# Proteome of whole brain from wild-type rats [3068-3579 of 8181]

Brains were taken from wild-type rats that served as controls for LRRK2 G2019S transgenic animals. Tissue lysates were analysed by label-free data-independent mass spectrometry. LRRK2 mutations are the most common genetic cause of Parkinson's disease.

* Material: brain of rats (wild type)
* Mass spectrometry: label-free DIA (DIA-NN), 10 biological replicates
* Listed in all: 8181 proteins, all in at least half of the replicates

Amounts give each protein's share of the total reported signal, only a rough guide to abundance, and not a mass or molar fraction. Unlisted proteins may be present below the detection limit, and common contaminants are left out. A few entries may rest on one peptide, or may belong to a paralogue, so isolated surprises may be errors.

3068. Csnk1e; 27 ppm
3069. Vwa8; 27 ppm
3070. Ggact; 27 ppm
3071. Zfp318; 27 ppm
3072. Esyt1; 27 ppm
3073. Ttc3; 27 ppm
3074. Bax; 27 ppm
3075. Rab31; 26 ppm
3076. Cdh23; 26 ppm
3077. Prkaa1; 26 ppm
3078. Ergic3; 26 ppm
3079. Nup88; 26 ppm
3080. Stk38l; 26 ppm
3081. Clvs2; 26 ppm
3082. Erc1; 26 ppm
3083. Cdc42ep2; 26 ppm
3084. Ddx23; 26 ppm
3085. Rbp1; 26 ppm
3086. Ddc; 26 ppm
3087. Bloc1s2; 26 ppm
3088. Golim4; 26 ppm
3089. Elmod1; 26 ppm
3090. Sec62; 26 ppm
3091. Abhd6; 26 ppm
3092. F3; 26 ppm
3093. Swap70; 26 ppm
3094. Adgrl1; 26 ppm
3095. Eif1ax; 26 ppm
3096. Usp32; 26 ppm
3097. Slc12a9; 26 ppm
3098. Prkar1b; 26 ppm
3099. Hspb8; 26 ppm
3100. Pdyn; 26 ppm
3101. Cfap418; 26 ppm
3102. Fam172a; 26 ppm
3103. Kcna4; 26 ppm
3104. Akt1; 26 ppm
3105. Pgam5; 26 ppm
3106. Nrbp1; 26 ppm
3107. Cmbl; 26 ppm
3108. Dguok; 26 ppm
3109. Retreg2; 26 ppm
3110. Hdac2; 26 ppm
3111. U2af1; 26 ppm
3112. Vmp1; 26 ppm
3113. Emc3; 26 ppm
3114. Lsm14a; 26 ppm
3115. Ogfr; 26 ppm
3116. Cars2; 26 ppm
3117. Tmcc2; 26 ppm
3118. Gclm; 26 ppm
3119. Vps16; 26 ppm
3120. Rcn1; 26 ppm
3121. Map2k6; 26 ppm
3122. Pdpr; 26 ppm
3123. Dnal1; 26 ppm
3124. Ubl5; 26 ppm
3125. Mrpl14; 26 ppm
3126. Spire1; 26 ppm
3127. Lrrc8a; 26 ppm
3128. Iqgap1; 26 ppm
3129. Vps13a; 26 ppm
3130. Arfgap2; 26 ppm
3131. Hnrnpul1; 26 ppm
3132. Ccs; 26 ppm
3133. Gtf2b; 26 ppm
3134. Kif3a; 26 ppm
3135. Ranbp3; 26 ppm
3136. Sarm1; 26 ppm
3137. Atg16l1; 25 ppm
3138. Tbc1d25; 25 ppm
3139. Th; 25 ppm
3140. Hmgcs2; 25 ppm
3141. Nomo1; 25 ppm
3142. Sepsecs; 25 ppm
3143. Araf; 25 ppm
3144. Sdf2; 25 ppm
3145. Mtx1; 25 ppm
3146. Drg1; 25 ppm
3147. Gm2a; 25 ppm
3148. Slc6a7; 25 ppm
3149. Iqsec3; 25 ppm
3150. Pgap1; 25 ppm
3151. Uba6; 25 ppm
3152. Igf2r; 25 ppm
3153. Glb1; 25 ppm
3154. Atp2c1; 25 ppm
3155. Cyp51a1; 25 ppm
3156. Dek; 25 ppm
3157. Mprip; 25 ppm
3158. Washc2c; 25 ppm
3159. Ddx42; 25 ppm
3160. Itpk1; 25 ppm
3161. Moxd1; 25 ppm
3162. Nat14; 25 ppm
3163. Cspg4; 25 ppm
3164. M0R6W5; 25 ppm
3165. Gpsm1; 25 ppm
3166. Vps33b; 25 ppm
3167. Commd9; 25 ppm
3168. Shc3; 25 ppm
3169. Dusp15; 25 ppm
3170. Bckdhb; 25 ppm
3171. Nubp2; 25 ppm
3172. Vps18; 25 ppm
3173. Scamp4; 25 ppm
3174. Clstn1; 25 ppm
3175. Yars2; 25 ppm
3176. Dmap1; 25 ppm
3177. Myg1; 25 ppm
3178. Pgm2; 25 ppm
3179. Fads2; 25 ppm
3180. Cbr3; 25 ppm
3181. Synm; 25 ppm
3182. Eif2b3; 25 ppm
3183. Coa7; 25 ppm
3184. Clic6; 25 ppm
3185. Prps2; 25 ppm
3186. Glrx2; 25 ppm
3187. Aif1; 25 ppm
3188. Gjc2; 25 ppm
3189. Col6a1; 25 ppm
3190. Snx30; 25 ppm
3191. Sqstm1; 25 ppm
3192. Pum2; 25 ppm
3193. Nat8f4; 25 ppm
3194. Actl6b; 25 ppm
3195. Slc25a23; 25 ppm
3196. Ncln; 25 ppm
3197. Ddhd2; 25 ppm
3198. Fam81a; 25 ppm
3199. Pdzd8; 25 ppm
3200. Ipo4; 25 ppm
3201. Tspan7; 25 ppm
3202. Nup62; 25 ppm
3203. Col12a1; 24 ppm
3204. Bltp3a; 24 ppm
3205. Mrps24; 24 ppm
3206. Pmpcb; 24 ppm
3207. Mgarp; 24 ppm
3208. Podxl; 24 ppm
3209. Inpp5j; 24 ppm
3210. Rab33a; 24 ppm
3211. Tor1aip1; 24 ppm
3212. Gosr2; 24 ppm
3213. Bag3; 24 ppm
3214. Fnta; 24 ppm
3215. Ate1; 24 ppm
3216. Acad10; 24 ppm
3217. Grin2a; 24 ppm
3218. Ptrh2; 24 ppm
3219. Bckdk; 24 ppm
3220. Lama4; 24 ppm
3221. Htatip2; 24 ppm
3222. Ccdc93; 24 ppm
3223. Cyth1; 24 ppm
3224. Avl9; 24 ppm
3225. Ptcd3; 24 ppm
3226. Cdc16; 24 ppm
3227. Get4; 24 ppm
3228. Cdh18; 24 ppm
3229. Plk1; 24 ppm
3230. Stard10; 24 ppm
3231. Scd2; 24 ppm
3232. Naprt; 24 ppm
3233. Adgrg1; 24 ppm
3234. Atp6v1b1; 24 ppm
3235. Pgs1; 24 ppm
3236. Asl; 24 ppm
3237. Sf3b5; 24 ppm
3238. Ptpn23; 24 ppm
3239. Gsdme; 24 ppm
3240. Ubac1; 24 ppm
3241. Ap1s1; 24 ppm
3242. Sart3; 24 ppm
3243. Wdr45; 24 ppm
3244. LOC134480898; 24 ppm
3245. Skic2; 24 ppm
3246. Cd82; 24 ppm
3247. Plekhf2; 24 ppm
3248. Kif3b; 24 ppm
3249. Clns1a; 24 ppm
3250. Map4k3; 24 ppm
3251. Slc30a9; 24 ppm
3252. Arl2; 24 ppm
3253. Arhgap39; 24 ppm
3254. A2m; 24 ppm
3255. Nup107; 24 ppm
3256. Smim12; 24 ppm
3257. Rell2; 24 ppm
3258. Cpd; 24 ppm
3259. Stxbp3; 24 ppm
3260. Dhrs7b; 24 ppm
3261. Ube3c; 24 ppm
3262. Tecpr1; 24 ppm
3263. Dync2h1; 24 ppm
3264. Ubl3; 24 ppm
3265. Atp6ap2; 24 ppm
3266. Acaca; 24 ppm
3267. Syt17; 24 ppm
3268. Pex6; 24 ppm
3269. Reep1; 24 ppm
3270. Slc22a17; 24 ppm
3271. Ube2h; 24 ppm
3272. Lrrc40; 24 ppm
3273. Glg1; 24 ppm
3274. Macrod1; 24 ppm
3275. Sdsl; 24 ppm
3276. Prex2; 24 ppm
3277. Gls2; 24 ppm
3278. Ptprg; 23 ppm
3279. Hspa12b; 23 ppm
3280. Cdc42bpa; 23 ppm
3281. Tmem35a; 23 ppm
3282. Acsl3; 23 ppm
3283. Slc25a24; 23 ppm
3284. Eps8l2; 23 ppm
3285. Tnpo1; 23 ppm
3286. Acap2; 23 ppm
3287. Ca14; 23 ppm
3288. C2cd4c; 23 ppm
3289. Aagab; 23 ppm
3290. A1i3; 23 ppm
3291. Pcm1; 23 ppm
3292. Usp8; 23 ppm
3293. Gtpbp1; 23 ppm
3294. Epha4; 23 ppm
3295. Osbpl6; 23 ppm
3296. Ubtd2; 23 ppm
3297. Herc1; 23 ppm
3298. Dnajc8; 23 ppm
3299. Zdhhc5; 23 ppm
3300. Ttc9b; 23 ppm
3301. Daam2; 23 ppm
3302. Nudt5; 23 ppm
3303. Stx16; 23 ppm
3304. Dcxr; 23 ppm
3305. Lig3; 23 ppm
3306. Coq5; 23 ppm
3307. Aspscr1; 23 ppm
3308. Epha7; 23 ppm
3309. Ndel1; 23 ppm
3310. Bcas2; 23 ppm
3311. Mtfp1; 23 ppm
3312. Coq7; 23 ppm
3313. Ptprj; 23 ppm
3314. Chmp1b2; 23 ppm
3315. Ube3b; 23 ppm
3316. Akap7; 23 ppm
3317. Tns3; 23 ppm
3318. Diras1; 23 ppm
3319. Sema4d; 23 ppm
3320. Tubg1; 23 ppm
3321. Pcyox1l; 23 ppm
3322. Fbxo3; 23 ppm
3323. Adgrl3; 23 ppm
3324. Gfer; 23 ppm
3325. Fkbp15; 23 ppm
3326. Tubb1; 23 ppm
3327. Dnajb1; 23 ppm
3328. Hmgb2; 23 ppm
3329. Myl1; 23 ppm
3330. Banp; 23 ppm
3331. Selenot; 23 ppm
3332. Myof; 23 ppm
3333. Ap3m1; 23 ppm
3334. Cd48; 23 ppm
3335. Flrt2; 23 ppm
3336. Bgn; 23 ppm
3337. Herc4; 23 ppm
3338. Hmgb3; 23 ppm
3339. Plxna2; 23 ppm
3340. Tsc22d3; 23 ppm
3341. Lyst; 23 ppm
3342. Enpp4; 23 ppm
3343. Slc12a7; 23 ppm
3344. Lzic; 23 ppm
3345. Mark4; 23 ppm
3346. Lama1; 23 ppm
3347. Nptx2; 23 ppm
3348. Pgm5; 23 ppm
3349. Spata2L; 23 ppm
3350. LOC681355; 23 ppm
3351. Ube4a; 23 ppm
3352. Cbl; 23 ppm
3353. Coq8a; 23 ppm
3354. Golga7b; 23 ppm
3355. Cavin2; 23 ppm
3356. Trappc10; 23 ppm
3357. Golph3; 23 ppm
3358. Sec16a; 23 ppm
3359. Mrpl58; 23 ppm
3360. Rpl22l1; 23 ppm
3361. Osgep; 23 ppm
3362. Prkab1; 22 ppm
3363. Eefsec; 22 ppm
3364. Map9; 22 ppm
3365. Tomm40l; 22 ppm
3366. Cr1l; 22 ppm
3367. Pdxdc1; 22 ppm
3368. Tmem143; 22 ppm
3369. Hectd4; 22 ppm
3370. Tmem126a; 22 ppm
3371. Pgpep1; 22 ppm
3372. Lrrc4b; 22 ppm
3373. Edc3; 22 ppm
3374. Atpaf1; 22 ppm
3375. Pccb; 22 ppm
3376. Pptc7; 22 ppm
3377. Snrpf; 22 ppm
3378. Tinagl1; 22 ppm
3379. Susd2; 22 ppm
3380. Gapvd1; 22 ppm
3381. Ctnnbl1; 22 ppm
3382. Gcn1; 22 ppm
3383. Commd3; 22 ppm
3384. Wiz; 22 ppm
3385. Pdia5; 22 ppm
3386. Stat1; 22 ppm
3387. Cyth3; 22 ppm
3388. Nif3l1; 22 ppm
3389. Vps35l; 22 ppm
3390. Magi2; 22 ppm
3391. Anxa1; 22 ppm
3392. Vps13d; 22 ppm
3393. Arhgef28; 22 ppm
3394. Rbm15; 22 ppm
3395. Pik3r4; 22 ppm
3396. Selenow; 22 ppm
3397. Cdh4; 22 ppm
3398. Ccdc32; 22 ppm
3399. Oxsm; 22 ppm
3400. Tac1; 22 ppm
3401. Ndufaf1; 22 ppm
3402. Eif2b5; 22 ppm
3403. Esyt2; 22 ppm
3404. Pym1; 22 ppm
3405. Npc2; 22 ppm
3406. Lzts1; 22 ppm
3407. Tmco1; 22 ppm
3408. Luzp1; 22 ppm
3409. Itga6; 22 ppm
3410. Znhit3; 22 ppm
3411. Armc10; 22 ppm
3412. Mrpl44; 22 ppm
3413. Serpina3k; 22 ppm
3414. Arl15; 22 ppm
3415. Itm2b; 22 ppm
3416. Hspa13; 22 ppm
3417. Psmg1; 22 ppm
3418. Serinc1; 22 ppm
3419. Nova1; 22 ppm
3420. Borcs7; 22 ppm
3421. Snap47; 22 ppm
3422. Pdk1; 22 ppm
3423. Ptpre; 22 ppm
3424. Sel1l; 22 ppm
3425. Ppfia4; 22 ppm
3426. Trim32; 22 ppm
3427. Gtf2a1; 22 ppm
3428. Prr36; 22 ppm
3429. Poldip2; 22 ppm
3430. Thnsl1; 22 ppm
3431. Tns1; 22 ppm
3432. Tbrg4; 22 ppm
3433. Adissp; 22 ppm
3434. Uck1; 22 ppm
3435. Strbp; 22 ppm
3436. Ccar1; 22 ppm
3437. Mb; 22 ppm
3438. Celf4; 22 ppm
3439. Chkb; 22 ppm
3440. Lbhd2; 22 ppm
3441. Ppp1r21; 22 ppm
3442. Hddc3; 22 ppm
3443. Magt1; 22 ppm
3444. Dennd10; 22 ppm
3445. Abca2; 22 ppm
3446. Nucb2; 22 ppm
3447. Snrpa1; 22 ppm
3448. Fmnl1; 22 ppm
3449. Wnk1; 22 ppm
3450. Reps2; 22 ppm
3451. Cluh; 22 ppm
3452. Slc6a3; 22 ppm
3453. Tp53bp1; 22 ppm
3454. Tmem231; 22 ppm
3455. Rab11fip5; 21 ppm
3456. Brcc3; 21 ppm
3457. Cc2d1b; 21 ppm
3458. Elavl2; 21 ppm
3459. Lztfl1; 21 ppm
3460. Trappc12; 21 ppm
3461. Tbcc; 21 ppm
3462. Ptpn9; 21 ppm
3463. Sf3a3; 21 ppm
3464. Fry; 21 ppm
3465. Snrpb2; 21 ppm
3466. Gns; 21 ppm
3467. Fam219a; 21 ppm
3468. Cxadr; 21 ppm
3469. Snap23; 21 ppm
3470. Maea; 21 ppm
3471. Phf20; 21 ppm
3472. Kiaa1549; 21 ppm
3473. Ptrhd1; 21 ppm
3474. Tigar; 21 ppm
3475. Abl2; 21 ppm
3476. Mark3; 21 ppm
3477. Letmd1; 21 ppm
3478. Tbc1d22a; 21 ppm
3479. Tiam1; 21 ppm
3480. Gys1; 21 ppm
3481. Rgs7bp; 21 ppm
3482. Msra; 21 ppm
3483. Timm21; 21 ppm
3484. Kcnd3; 21 ppm
3485. Lum; 21 ppm
3486. Mylk; 21 ppm
3487. Ankrd28; 21 ppm
3488. Taco1; 21 ppm
3489. Vamp8; 21 ppm
3490. Mpv17; 21 ppm
3491. Uckl1; 21 ppm
3492. Gamt; 21 ppm
3493. Rmc1; 21 ppm
3494. Stmn3; 21 ppm
3495. Nudt19; 21 ppm
3496. Sqor; 21 ppm
3497. Avil; 21 ppm
3498. Ube2g1; 21 ppm
3499. Prorsd1; 21 ppm
3500. Cpt1c; 21 ppm
3501. Slc4a3; 21 ppm
3502. Pnpla8; 21 ppm
3503. Mrpl46; 21 ppm
3504. Trappc11; 21 ppm
3505. Cds1; 21 ppm
3506. Pecr; 21 ppm
3507. Bub3; 21 ppm
3508. Dnajc27; 21 ppm
3509. Gale; 21 ppm
3510. Reep3; 21 ppm
3511. Etf1; 21 ppm
3512. Porcn; 21 ppm
3513. Pltp; 21 ppm
3514. Pex14; 21 ppm
3515. Eif6; 21 ppm
3516. Apool; 21 ppm
3517. Ap2a2; 21 ppm
3518. Ahctf1; 21 ppm
3519. Coch; 21 ppm
3520. Als2; 21 ppm
3521. Sdk2; 21 ppm
3522. Arid1a; 21 ppm
3523. Psmd10; 21 ppm
3524. Pcdh17; 21 ppm
3525. Fam114a2; 21 ppm
3526. Spr; 21 ppm
3527. Odr4; 21 ppm
3528. Polr3a; 20 ppm
3529. Reps1; 20 ppm
3530. Olfm2; 20 ppm
3531. Nudcd1; 20 ppm
3532. Nelfcd; 20 ppm
3533. Cmc2; 20 ppm
3534. Hypk; 20 ppm
3535. Ppig; 20 ppm
3536. Rilpl1; 20 ppm
3537. Gspt2; 20 ppm
3538. Nectin1; 20 ppm
3539. Cacna1b; 20 ppm
3540. Ddhd1; 20 ppm
3541. Gria4; 20 ppm
3542. Ecpas; 20 ppm
3543. Sephs1; 20 ppm
3544. Ublcp1; 20 ppm
3545. Wipi2; 20 ppm
3546. Nup93; 20 ppm
3547. Top2a; 20 ppm
3548. Gng10; 20 ppm
3549. Eml4; 20 ppm
3550. Cnpy3; 20 ppm
3551. Ncstn; 20 ppm
3552. Cystm1; 20 ppm
3553. Cd38; 20 ppm
3554. Cc2d1a; 20 ppm
3555. Bpgm; 20 ppm
3556. Sec24b; 20 ppm
3557. Ddx46; 20 ppm
3558. Smad4; 20 ppm
3559. Limd2; 20 ppm
3560. Pigk; 20 ppm
3561. Pcdh9; 20 ppm
3562. Ccdc91; 20 ppm
3563. Limk1; 20 ppm
3564. Ocrl; 20 ppm
3565. Cabp1; 20 ppm
3566. Ppp1r12c; 20 ppm
3567. Washc5; 20 ppm
3568. Rimbp2; 20 ppm
3569. Snx17; 20 ppm
3570. Tmem151a; 20 ppm
3571. Prrt1; 20 ppm
3572. Eif3m; 20 ppm
3573. Katnal1; 20 ppm
3574. Tpgs2; 20 ppm
3575. Vipas39; 20 ppm
3576. Yipf5; 20 ppm
3577. Ccdc136; 20 ppm
3578. Tpd52l1; 20 ppm
3579. Ufl1; 20 ppm